**L-lactate dehydrogenase B chain (LDHB), Bos taurus**

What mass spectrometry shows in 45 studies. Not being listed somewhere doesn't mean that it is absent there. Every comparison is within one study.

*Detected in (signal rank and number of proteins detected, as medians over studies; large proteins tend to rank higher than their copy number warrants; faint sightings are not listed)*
- submandibular gland [rank 26 of 3100 (1 study)]
- kidney [rank 41 of 5200 (1 study)]
- cumulus cells [rank 42 of 2100 (1 study)]
- vitreous humor [rank 41 of 1200 (1 study)]
- peripheral blood lymphocytes [rank 58 of 1900 (1 study)]
- testis [rank 100 of 4400 (1 study)]
- arcuate nucleus [rank 110 of 4300 (1 study)]
- granulosa cells [rank 100 of 4100 (1 study)]
- cerebral cortex [rank 66 of 1200 (1 study)]
- corpus luteum [rank 85 of 1700 (1 study)]
- anterior pituitary [rank 130 of 3800 (1 study)]
- skeletal muscle [rank 70 of 580 (2 studies, 26 to 110)]
- liver [rank 82 of 720 (1 study)]
- soft palate epithelial cells (Bos taurus with Foot-and-mouth disease virus) [rank 160 of 2400 (1 study)]
- milk somatic cells [rank 130 of 1500 (1 study)]
- endometrial epithelial cells [rank 140 of 1700 (1 study)]
- longissimus thoracis muscle [rank 100 of 600 (1 study)]
- myoblasts [rank 280 of 4800 (1 study)]
- blood serum [rank 88 of 400 (1 study)]
- MDBK cells [rank 260 of 3100 (1 study)]
- embryo [rank 190 of 1700 (1 study)]
- MDBK cells (Bos taurus with Caprine alphaherpesvirus 1) [rank 280 of 3100 (1 study)]
- milk [rank 130 of 410 (1 study)]
- oocytes [rank 180 of 700 (2 studies, 130 to 240)]
- rumen epithelium [rank 400 of 3000 (1 study)]
- blastocyst [rank 390 of 2200 (2 studies, 160 to 620)]
- milk (Bos mutus with Bos taurus) [rank 180 of 410 (1 study)]
- rumen wall [rank 240 of 560 (1 study)]
- 4-6 cell embryo [rank 420 of 1600 (1 study)]
- 8-12 cell embryo [rank 450 of 1600 (1 study)]
- sperm [rank 1200 of 2500 (1 study)]

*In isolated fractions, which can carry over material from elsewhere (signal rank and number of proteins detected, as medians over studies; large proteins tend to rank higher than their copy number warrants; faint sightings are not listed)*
- vitreous humor, extracellular vesicles [rank 14 of 970 (1 study)]
- blood serum, filter-retained particles [rank 42 of 1100 (1 study)]
- rod outer segments, membranes [rank 97 of 2900 (1 study)]
- retinal rod outer segment discs, soluble fraction [rank 34 of 140 (1 study)]
- fetal bovine serum, small extracellular vesicles [rank 86 of 800 (1 study)]
- BL20 cells, extracellular vesicles (Bos taurus with Theileria annulata) [rank 120 of 810 (1 study)]
- milk, extracellular vesicles [rank 100 of 500 (2 studies, 76 to 130)]
- heart, mitochondria [rank 280 of 3500 (1 study)]
- retinal rod outer segment discs, membranes [rank 100 of 380 (1 study)]
- lens cortex, soluble fraction [rank 150 of 710 (1 study)]
- uterine fluid, extracellular vesicles [rank 240 of 1600 (2 studies, 150 to 320)]
- articular cartilage, culture medium [rank 130 of 470 (1 study)]
- bone, guanidine HCl extract [rank 160 of 620 (1 study)]
- lens cortex, insoluble fraction [rank 260 of 1200 (1 study)]
- ovarian cortex, decellularized extracellular matrix [rank 320 of 1900 (1 study)]
- liver, membranes [rank 300 of 1000 (1 study)]
- ovarian medulla, decellularized extracellular matrix [rank 510 of 2200 (1 study)]
- seminal plasma, extracellular vesicles [rank 470 of 1800 (1 study)]
- oviduct, decellularized extracellular matrix [rank 570 of 2500 (1 study)]

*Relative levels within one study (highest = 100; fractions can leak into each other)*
- ovarian cortex decellularized extracellular matrix 100, ovarian medulla decellularized extracellular matrix 65, oviduct decellularized extracellular matrix 56, endometrium decellularized extracellular matrix 42

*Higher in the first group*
- corpus luteum of German Fleckvieh dairy cows | pregnancy month >7 vs month 1-2 | 1.7x (n=8)

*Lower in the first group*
- culture medium of knee articular cartilage explants from 1-2-week-old calves | mechanical injury vs uninjured | 1.7x (n=3)

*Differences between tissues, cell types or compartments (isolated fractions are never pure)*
- insoluble fraction of lens cortex fiber cells from bovine lenses | outer cortex region 1 vs outer cortex region 2 | 1.8x higher (n=4)
- soluble fraction of lens cortex fiber cells from bovine lenses | outer cortex region 1 vs outer cortex region 2 | 1.7x higher (n=4)
- insoluble fraction of lens cortex fiber cells from bovine lenses | outer cortex region 2 vs inner cortex | 2.1x lower (n=4)